# VIT_13s0156g00120, EF-hand domain-containing protein in Vitis vinifera

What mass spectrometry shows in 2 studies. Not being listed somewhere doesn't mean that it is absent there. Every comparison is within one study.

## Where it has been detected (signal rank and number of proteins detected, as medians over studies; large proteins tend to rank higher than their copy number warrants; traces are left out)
berry skin (Vitis vinifera with Vitis labrusca): #400 of 820 (1 study)
berry skin (Vitis vinifera with Vitis berlandieri with Vitis riparia): #450 of 1000 (1 study)
young leaf (Vitis vinifera with Grapevine red blotch virus): #730 of 2400 (1 study)
young leaf: #740 of 2400 (1 study)
leaf (Vitis vinifera with Grapevine red blotch virus): #800 of 2400 (1 study)
berry skin: #560 of 1000 (1 study)
leaf: #840 of 2300 (1 study)